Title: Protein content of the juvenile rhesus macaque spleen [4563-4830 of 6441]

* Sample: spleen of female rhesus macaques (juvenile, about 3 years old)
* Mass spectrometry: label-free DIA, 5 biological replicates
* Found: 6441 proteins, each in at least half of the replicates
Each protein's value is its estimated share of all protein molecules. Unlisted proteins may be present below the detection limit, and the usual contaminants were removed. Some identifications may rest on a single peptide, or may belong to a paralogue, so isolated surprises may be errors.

* SUMO specific peptidase 7 (SENP7)  5.2 ppm
* Protein misato homolog 1 (LOC717842)  5.2 ppm
* Proteasomal ATPase associated factor 1 (PAAF1)  5.2 ppm
* H9G187  5.2 ppm
* Translocation protein SEC63 homolog (SEC63)  5.2 ppm
* F7A8N0  5.2 ppm
* Uncharacterized protein (LOC716490)  5.2 ppm
* SWI/SNF related, matrix associated, actin dependent regulator of chromatin, subfamily d, member 1 (SMARCD1)  5.2 ppm
* Plasmalemma vesicle associated protein (PLVAP)  5.2 ppm
* Tapasin-related protein (TAPBPL)  5.2 ppm
* A0A1D5Q507  5.1 ppm
* Bromodomain PHD finger transcription factor (BPTF)  5.1 ppm
* Mitochondrial chaperone BCS1 (BCS1L)  5.1 ppm
* Phosphorylated adapter RNA export protein (PHAX)  5.1 ppm
* Interferon-inducible protein AIM2 (EGK_01471)  5.1 ppm
* RNA-binding protein NOB1 (NOB1)  5.1 ppm
* F7H9G5  5.1 ppm
* Large ribosomal subunit protein mL44 (MRPL44)  5.1 ppm
* Chromosome 15 open reading frame 48 (A0A1D5RBT1)  5.1 ppm
* Ras-related protein Rab-30 (RAB30)  5.1 ppm
* MAGUK p55 scaffold protein 2 (MPP2)  5.1 ppm
* ATP synthase subunit s, mitochondrial (DMAC2L)  5.1 ppm
* Anti-silencing function 1A histone chaperone (ASF1A)  5.1 ppm
* A0A1D5QDG0  5.1 ppm
* SH3 domain-binding protein 5 (SH3BP5)  5.1 ppm
* Serine/threonine-protein kinase VRK3 (EGK_10917)  5.1 ppm
* TNF receptor-associated factor (TRAF1)  5.1 ppm
* Docking protein 1 (DOK1)  5.1 ppm
* Small ribosomal subunit protein uS12m (EGK_10584)  5.1 ppm
* Chromosome 3 C7orf50 homolog (C3H7orf50)  5.1 ppm
* Tyrosine-protein phosphatase non-receptor type 12 (PTPN12)  5.1 ppm
* Small ribosomal subunit protein uS17m (MRPS17)  5.1 ppm
* Tetratricopeptide repeat protein 27 (TTC27)  5.1 ppm
* Bcl-2-like protein 13 (BCL2L13)  5.1 ppm
* Epidermal growth factor receptor kinase substrate 8 (EPS8)  5.1 ppm
* G-patch domain and KOW motifs-containing protein (GPKOW)  5.1 ppm
* A0A1D5Q803  5.1 ppm
* Acyl-CoA synthetase short-chain family member 3, mitochondrial (EGK_03970)  5.1 ppm
* Lysosomal phospholipase A and acyltransferase (PLA2G15)  5.1 ppm
* Frataxin, mitochondrial (EGK_07760)  5.1 ppm
* Shootin-1 (KIAA1598)  5.1 ppm
* Crooked neck-like protein 1 (CRNKL1)  5.1 ppm
* Alpha-1-B glycoprotein (A1BG)  5.1 ppm
* Sialin (SLC17A5)  5.1 ppm
* Adhesion G protein-coupled receptor E5 (ADGRE5)  5.1 ppm
* RRP1-like protein B (EGK_13196)  5.1 ppm
* Wnt ligand secretion mediator (WLS)  5.1 ppm
* Zinc finger protein 638 (ZNF638)  5.1 ppm
* SPG11 vesicle trafficking associated, spatacsin (SPG11)  5.1 ppm
* Phosphodiesterase (PDE3A)  5.1 ppm
* Histone-lysine N-methyltransferase SETD7 (SETD7)  5.1 ppm
* Sphingosine-1-phosphate phosphatase 1 (SGPP1)  5.1 ppm
* A0A1D5R0F8  5.1 ppm
* N(6)-adenosine-methyltransferase non-catalytic subunit METTL14 (METTL14)  5.1 ppm
* FYVE, RhoGEF and PH domain containing 5 (FGD5)  5.1 ppm
* Alpha-mannosidase (MAN2A1)  5.1 ppm
* Eukaryotic translation initiation factor 4E nuclear import factor 1 (EIF4ENIF1)  5.1 ppm
* A0A1D5QW18  5.1 ppm
* Cullin-4A (CUL4A)  5.1 ppm
* A0A1D5QTZ4  5.1 ppm
* Acyloxyacyl hydrolase (AOAH)  5 ppm
* Protein BUD31 homolog (BUD31)  5 ppm
* Proteasome subunit beta (PSMB5)  5 ppm
* AP-4 complex subunit epsilon (AP4E1)  5 ppm
* Rab GTPase-activating protein 1-like (RABGAP1L)  5 ppm
* IKAROS family zinc finger 1 (IKZF1)  5 ppm
* Transport and Golgi organization protein 1 homolog (MIA3)  5 ppm
* protein-serine/threonine phosphatase (SSH2)  5 ppm
* Ubiquitin associated protein 2 (UBAP2)  5 ppm
* Nuclear respiratory factor 1 (NRF1)  5 ppm
* ATP-binding cassette sub-family B member 10, mitochondrial (EGK_02151)  5 ppm
* S1 RNA-binding domain-containing protein 1 (SRBD1)  5 ppm
* Mitochondrial import inner membrane translocase subunit Tim29 (EGK_10115)  5 ppm
* Protein PAT1 homolog 1 (PATL1)  5 ppm
* Fragile X messenger ribonucleoprotein 1 (FMR1)  5 ppm
* Signal transducer and activator of transcription (STAT2)  5 ppm
* Signal transducing adaptor molecule 2 (STAM2)  5 ppm
* 2-oxoisovalerate dehydrogenase subunit alpha (ERICH4)  5 ppm
* Caspase activity and apoptosis inhibitor 1 (CAAP1)  5 ppm
* Coiled-coil domain containing 97 (CCDC97)  5 ppm
* Filamin-binding LIM protein 1 (FBLIM1)  5 ppm
* Polypeptide N-acetylgalactosaminyltransferase (GALNT1)  5 ppm
* Vir like m6A methyltransferase associated (VIRMA)  5 ppm
* H9FPV3  5 ppm
* Small ribosomal subunit protein mS25 (MRPS25)  5 ppm
* Ninjurin-1 (NINJ1)  5 ppm
* Mediator of RNA polymerase II transcription subunit 20 (CCND3)  5 ppm
* GTP-binding protein 1 (GTPBP1)  5 ppm
* Exosome component 7 (EXOSC7)  5 ppm
* 7-dehydrocholesterol reductase (EGK_05886)  5 ppm
* Motile sperm domain-containing protein 2 (MOSPD2)  5 ppm
* A0A1D5RL09  5 ppm
* F6S139  5 ppm
* F7GYD1  5 ppm
* Exocyst complex component (EGK_05436)  4.9 ppm
* F7ESS2  4.9 ppm
* CD226 antigen (EGK_09764)  4.9 ppm
* RANBP2-type and C3HC4-type zinc finger containing 1 (RBCK1)  4.9 ppm
* Adenosine 3'-phospho 5'-phosphosulfate transporter 1 (EGK_14957)  4.9 ppm
* Hexosaminidase D (HEXD)  4.9 ppm
* Telomeric repeat-binding factor 2 (TERF2)  4.9 ppm
* MYC target 1 (MYCT1)  4.9 ppm
* A0A1D5Q1Q3  4.9 ppm
* Dihydropyrimidinase-related protein 4 (EGK_20188)  4.9 ppm
* Glycolipid transfer protein (EGK_04169)  4.9 ppm
* GH3 domain-containing protein (EGK_08730)  4.9 ppm
* Protein yippee-like (YPEL5)  4.9 ppm
* La ribonucleoprotein 4B (LARP4B)  4.9 ppm
* UEV and lactate/malate dehyrogenase domains (UEVLD)  4.9 ppm
* UPF3B regulator of nonsense mediated mRNA decay (UPF3B)  4.9 ppm
* A-kinase anchor protein 1, mitochondrial (AKAP1)  4.9 ppm
* Junction plakoglobin (JUP)  4.9 ppm
* Amyloid-beta A4 protein (APP)  4.9 ppm
* Regulatory-associated protein of mTOR (RPTOR)  4.9 ppm
* A0A1D5QA01  4.9 ppm
* WD repeat-and FYVE domain-containing protein 4 (EGK_19631)  4.9 ppm
* Thrombomodulin (THBD)  4.9 ppm
* Large ribosomal subunit protein mL39 (MRPL39)  4.9 ppm
* F6RJP2  4.9 ppm
* SH2 domain-containing protein 1A (SH2D1A)  4.9 ppm
* Acetoacetyl-CoA synthetase (EGK_04344)  4.9 ppm
* Lysosomal thioesterase PPT2 (PPT2)  4.9 ppm
* Cleavage stimulation factor subunit 1 (CSTF1)  4.9 ppm
* Phosphodiesterase (PDE5A)  4.9 ppm
* V-set and immunoglobulin domain containing 4 (VSIG4)  4.8 ppm
* Chromodomain helicase DNA binding protein 3 (CHD3)  4.8 ppm
* Ig-like domain-containing protein (EGK_21395)  4.8 ppm
* Solute carrier organic anion transporter family member (SLCO2B1)  4.8 ppm
* SPRY domain-containing protein 7 (SPRYD7)  4.8 ppm
* Maestro heat like repeat family member 1 (MROH1)  4.8 ppm
* U3 small nucleolar RNA-associated protein 18 homolog (UTP18)  4.8 ppm
* DENN domain containing 4C (DENND4C)  4.8 ppm
* Bromodomain containing 3 (BRD3)  4.8 ppm
* A0A1D5R416  4.8 ppm
* CD302 antigen (EGK_04467)  4.8 ppm
* A0A1D5Q938  4.8 ppm
* Probable ATP-dependent RNA helicase DDX41 (DDX41)  4.8 ppm
* F7DZ75  4.8 ppm
* Conserved oligomeric Golgi complex subunit 6 (COG6)  4.8 ppm
* Adenylyltransferase and sulfurtransferase MOCS3 (MOCS3)  4.8 ppm
* Interferon regulatory factor 8 (IRF8)  4.8 ppm
* F7BID8  4.8 ppm
* WD repeat-containing protein 3 (WDR3)  4.8 ppm
* 2-hydroxyacyl-CoA lyase 2 (ILVBL)  4.8 ppm
* Rho family-interacting cell polarization regulator 2 (RIPOR2)  4.8 ppm
* Polymerase delta-interacting protein 2 (POLDIP2)  4.8 ppm
* Polycomb complex protein BMI-1 (BMI1)  4.8 ppm
* A0A1D5Q3X8  4.8 ppm
* Filamin A interacting protein 1 (FILIP1)  4.8 ppm
* F7HRB8  4.8 ppm
* YLP motif-containing protein 1 (YLPM1)  4.8 ppm
* F7A6C9  4.8 ppm
* Vacuolar protein sorting-associated protein 26C (VPS26C)  4.8 ppm
* Sperm-associated antigen 7 (SPAG7)  4.8 ppm
* Histone PARylation factor 1 (HPF1)  4.8 ppm
* Nucleolar protein 6 (NOL6)  4.8 ppm
* lysophospholipase (PNPLA6)  4.8 ppm
* F6VE23  4.8 ppm
* RNA polymerase II subunit A C-terminal domain phosphatase SSU72 (SSU72)  4.8 ppm
* Ig-like domain-containing protein (H9H4U1)  4.8 ppm
* Poly(ADP-ribose) polymerase family member 9 (PARP9)  4.8 ppm
* Heat shock 70 kDa protein 12A (HSPA12A)  4.8 ppm
* F6XD71  4.8 ppm
* Fibroblast growth factor (FGF2)  4.8 ppm
* TATA-box binding protein associated factor, RNA polymerase I subunit A (TAF1A)  4.8 ppm
* U3 small nucleolar RNA-associated protein 15 homolog (UTP15)  4.8 ppm
* A0A1D5QV26  4.8 ppm
* Golgin subfamily A member 7 (GOLGA7)  4.8 ppm
* Kinesin-like protein (KIF3B)  4.8 ppm
* A0A1D5RFZ9  4.8 ppm
* Mitochondrial inner membrane m-AAA protease component paraplegin (EGK_13124)  4.8 ppm
* A0A1D5RI29  4.8 ppm
* F7EJ81  4.8 ppm
* CRK SH3-binding GNRP (RAPGEF1)  4.8 ppm
* Latent-transforming growth factor beta-binding protein 1 (EGK_05213)  4.8 ppm
* BCL2 interacting protein 2 (BNIP2)  4.8 ppm
* Cytochrome P450 family 20 subfamily A member 1 (CYP20A1)  4.8 ppm
* Immunoglobulin superfamily member 2 (CD101)  4.7 ppm
* Zinc finger protein 148 (ZNF148)  4.7 ppm
* Syntaxin-binding protein 1 (STXBP1)  4.7 ppm
* Aminopeptidase (ENPEP)  4.7 ppm
* Chromosome alignment-maintaining phosphoprotein 1 (CHAMP1)  4.7 ppm
* A0A1D5Q9Q0  4.7 ppm
* A0A1D5Q176  4.7 ppm
* TNF receptor-associated factor (TRAF2)  4.7 ppm
* Cartilage-associated protein (CRTAP)  4.7 ppm
* F7HPK4  4.7 ppm
* SAP30 binding protein (SAP30BP)  4.7 ppm
* Transcription initiation factor TFIID subunit 5 (EGK_20030)  4.7 ppm
* Tropomodulin 2 (TMOD2)  4.7 ppm
* NTF2-related export protein (NXT1)  4.7 ppm
* A0A1D5Q8L8  4.7 ppm
* F7FRI0  4.7 ppm
* Tumor protein p73 (TP73)  4.7 ppm
* Transcriptional repressor CTCF (CTCF)  4.7 ppm
* DSN1 component of MIS12 kinetochore complex (DSN1)  4.7 ppm
* Clustered mitochondria protein homolog (CLUH)  4.7 ppm
* non-specific serine/threonine protein kinase (SRPK2)  4.7 ppm
* F6W9X4  4.7 ppm
* Amine oxidase (IL4I1)  4.7 ppm
* PTPRF interacting protein alpha 1 (PPFIA1)  4.7 ppm
* Steroid sulfatase (STS)  4.7 ppm
* BAG family molecular chaperone regulator 3 (BAG3)  4.7 ppm
* medium-chain acyl-CoA ligase (ACSM5)  4.7 ppm
* Syntaxin-5 (STX5)  4.7 ppm
* (E3-independent) E2 ubiquitin-conjugating enzyme (UBE2O)  4.7 ppm
* Ephrin-B1 (EFNB1)  4.7 ppm
* Reversion-inducing cysteine-rich protein with Kazal motifs (EGK_07544)  4.7 ppm
* Phosphatase and actin regulator 4 (PHACTR4)  4.7 ppm
* Peptidase S1 domain-containing protein (LOC722431)  4.7 ppm
* Vacuolar protein sorting-associated protein 41 homolog (VPS41)  4.7 ppm
* Histone H2B (LOC714001)  4.7 ppm
* PH-interacting protein (PHIP)  4.7 ppm
* Vacuolar protein sorting 72 homolog (VPS72)  4.7 ppm
* DnaJ heat shock protein family (Hsp40) member C11 (DNAJC11)  4.7 ppm
* Transmembrane protein 192 (TMEM192)  4.7 ppm
* Notchless protein homolog 1 (NLE1)  4.7 ppm
* Integrin alpha-2 (ITGA2)  4.6 ppm
* LIM and senescent cell antigen-like-containing domain protein (LIMS2)  4.6 ppm
* Reticulocalbin-3 (LOC114669852)  4.6 ppm
* Selenoprotein K (SELK)  4.6 ppm
* StAR related lipid transfer domain containing 5 (STARD5)  4.6 ppm
* Phosphatidylglycerophosphatase and protein-tyrosine phosphatase 1 (PTPMT1)  4.6 ppm
* Family with sequence similarity 98 member A (FAM98A)  4.6 ppm
* Dehydrogenase/reductase SDR family member 7B (DHRS7B)  4.6 ppm
* inositol-polyphosphate 5-phosphatase (INPP5A)  4.6 ppm
* Pumilio homolog 3 (PUM3)  4.6 ppm
* Antigen peptide transporter 1 (TAP1)  4.6 ppm
* Torsin (TOR1A)  4.6 ppm
* CLN6 transmembrane ER protein (CLN6)  4.6 ppm
* ATP-dependent RNA helicase DDX54 (DDX54)  4.6 ppm
* Peroxisomal biosis factor 11 beta (PEX11B)  4.6 ppm
* Exocyst complex component (EXOC6)  4.6 ppm
* Unconventional myosin-Va (MYO5A)  4.6 ppm
* C-type lectin domain containing 16A (CLEC16A)  4.6 ppm
* Bifunctional UDP-N-acetylglucosamine 2-epimerase/N-acetylmannosamine kinase (GNE)  4.6 ppm
* DDB1- and CUL4-associated factor 1 (VPRBP)  4.6 ppm
* CD19 molecule (CD19)  4.6 ppm
* Eukaryotic translation initiation factor 4E binding protein 3 (EIF4EBP3)  4.6 ppm
* Rho family-interacting cell polarization regulator 1 (RIPOR1)  4.6 ppm
* Caspase recruitment domain-containing protein 19 (CARD19)  4.6 ppm
* Interferon-induced helicase C domain-containing protein 1 (EGK_04479)  4.6 ppm
* Sphingosine-1-phosphate receptor 3 (S1PR3)  4.6 ppm
* RNA helicase (DDX60)  4.6 ppm
* Leucine rich repeat containing 20 (LRRC20)  4.6 ppm
* A0A1D5QQI5  4.6 ppm
* UTP14A small subunit processome component (UTP14A)  4.6 ppm
* Endothelial cell-selective adhesion molecule (ESAM)  4.6 ppm
* Acetyl-coenzyme A synthetase, cytoplasmic (ACSS2)  4.6 ppm
* Dihydropyrimidine dehydrogenase [NADP(+)] (DPYD)  4.6 ppm
* Adenylate cyclase type 5 (ADCY5)  4.6 ppm
* WD repeat-containing protein 13 (WDR13)  4.6 ppm
* Phosphoglycerate kinase (PGK2)  4.6 ppm
* [F-actin]-monooxygenase MICAL1 (MICAL1)  4.6 ppm
* A0A1D5QMM3  4.6 ppm
* Cdc42 effector protein 2 (CDC42EP2)  4.6 ppm
* Midasin (MDN1)  4.6 ppm
* Protein pelota homolog (PELO)  4.6 ppm
* A0A1D5R2R5  4.5 ppm
* Sedoheptulokinase (SHPK)  4.5 ppm
* A0A1D5RCN9  4.5 ppm
* Guanine nucleotide exchange factor VAV2 (VAV2)  4.5 ppm
* Sidekick cell adhesion molecule 2 (EGK_08937)  4.5 ppm
* Mitotic spindle assembly checkpoint protein MAD2A (MAD2L1)  4.5 ppm
* Acetyl LDL receptor (EGK_07984)  4.5 ppm
* Uncharacterized protein (EGK_20396)  4.5 ppm
* Protein KRI1 homolog (KRI1)  4.5 ppm
* Death-inducer obliterator 1 (DIDO1)  4.5 ppm